Title: Caenorhabditis elegans atg-7 – Ubiquitin-like modifier-activating enzyme ATG7 [G5EBK4]

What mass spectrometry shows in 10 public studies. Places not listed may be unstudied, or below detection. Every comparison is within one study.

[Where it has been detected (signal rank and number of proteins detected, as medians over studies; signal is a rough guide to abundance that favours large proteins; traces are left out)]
embryo [no. 910 of 1900 (1 study)]
whole animal [no. 2700 of 5200 (2 studies, 2600 to 2700)]
dauer larva [no. 2200 of 3100 (1 study)]
young adult [no. 3000 of 5200 (2 studies, 2400 to 3600)]
whole organism [no. 3000 of 5300 (1 study)]

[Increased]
whole Caenorhabditis elegans worms | ufd-3 mutant vs wild type | 1.6× (n=3)
whole adult C. elegans worms | day 5 vs day 1 of adulthood, wild type | 1.8× (n=4)
whole adult Caenorhabditis elegans worms fed E. coli HT115 | adult day 12 vs adult day 2, both control RNAi | 1.7× (n=5)

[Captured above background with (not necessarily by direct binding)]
antiserum co-immunoprecipitations from lysate of mixed-stage Caenorhabditis elegans worms | Sip1 pull-down vs pre-immune serum control, at 20 °C | quantified only in Sip1 20 °C (n=3)
antiserum co-immunoprecipitations from lysate of mixed-stage Caenorhabditis elegans worms | Hsp16.2 pull-down vs pre-immune serum control, at 20 °C | quantified only in Hsp16.2 20 °C (n=3)
antiserum co-immunoprecipitations from lysate of mixed-stage Caenorhabditis elegans worms | Hsp16.2 pull-down vs pre-immune serum control, at 37 °C | 2.8× (n=3)